**VDR (Vitamin D3 receptor) in Homo sapiens [P11473]**

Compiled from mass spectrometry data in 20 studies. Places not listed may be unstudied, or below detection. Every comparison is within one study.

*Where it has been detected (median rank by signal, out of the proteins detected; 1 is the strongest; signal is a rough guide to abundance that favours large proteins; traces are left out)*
  LS174T cells | rank 3400 of 6000 (1 study)
  head and neck squamous cell carcinoma tumor | rank 5300 of 9200 (1 study)
  HEK293 cells | rank 5400 of 8700 (1 study)
  MM.1S cells | rank 5500 of 8300 (1 study)
  SW1463 cells | rank 5900 of 8600 (1 study)
  LS180 cells | rank 6800 of 11000 (1 study)
  MDA-MB-468 cells | rank 7100 of 11000 (1 study)

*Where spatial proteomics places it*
  nucleus | NCI-H2009 cells

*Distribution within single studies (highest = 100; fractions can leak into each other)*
  HCC1187 cells 100, SK-BR-3 cells 97, LCC2 cells 80, HCC70 cells 69, down to MCF7 cells 35
  T47D cells 100, BT-20 cells 62, HCC38 cells 55, HCC1419 cells 55, down to CAL-51 cells 27
  MDA-MB-453 cells 100, SUM185PE cells 57, MDA-MB-468 cells 48, HCC2157 cells 43, down to HCC1599 cells 34
  697 cells 100, KOPN-8 cells 80, COG-LL-402h cells 60, Kasumi-2 cells 60, down to DND-41 cells 10

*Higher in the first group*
  osteogenic induction for 14 days vs growth medium (day 0), mock control cells [human ASC/TERT1 adipose-derived mesenchymal stem cells carrying an empty vector]: quantified only in mock day 14 (n=3)
  elesclomol with CuCl2 vs vehicle (DMSO) [human HT-1080 fibrosarcoma cells]: 2x (n=3)
  long-term estrogen-deprived (LTED) vs parental, both serum-starved and unstimulated [human MCF7 breast cancer cells]: quantified only in LTED 0 min (n=3)
  temozolomide for 21 days vs untreated [human U251 glioblastoma cells under continuous temozolomide treatment]: 2x (n=5)

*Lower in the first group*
  gefitinib (48 h) vs untreated, both with control siRNA [human A431 epidermoid carcinoma cells]: 1.7x (n=3)
  gefitinib (48 h) vs untreated, both with BCL6 siRNA [human A431 epidermoid carcinoma cells]: 1.4x (n=3)
  iPSC 201B7 vs parental dermal fibroblasts [human induced pluripotent stem cells 201B7 vs human dermal fibroblasts HDF1388 in culture]: quantified only in Fibroblasts (n=3)
  pitavastatin (24 h) vs DMSO, in LacZ-expressing cells [chronically BRAF-inhibitor adapted human K029A melanoma cells]: 2.1x (n=3)
  IFN-γ (24 h) vs no IFN-γ, both with PTP4A1 siRNA [human NCI-H1944 lung adenocarcinoma cells]: 1.8x (n=3)
  IFN-γ (48 h) vs no IFN-γ, both with PTP4A1 siRNA [human NCI-H1944 lung adenocarcinoma cells]: 2.9x (n=3)
  DOT1L inhibitor plus EZH2 inhibitor vs DMSO [human OCI-Ly18 diffuse large B cell lymphoma cells]: 1.8x (n=4)
  hypoxia vs normoxia, both at pH 6.4 [human SW1222 colorectal cancer cells]: 2.3x (n=3)
  acidic pH 6.4 vs pH 7.4, both in hypoxia [human SW1222 colorectal cancer cells]: 1.5x (n=3)

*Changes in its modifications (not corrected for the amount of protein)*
  S392 phosphorylation (P11473): 2 µM rosiglitazone vs solvent control [differentiated human SGBS adipocytes at day 12]: 8.9x lower (n=4)
  S392 phosphorylation (P11473): differentiated adipocytes (solvent) vs preadipocytes [differentiated human SGBS adipocytes at day 12 vs human SGBS preadipocytes]: 14x higher (n=4)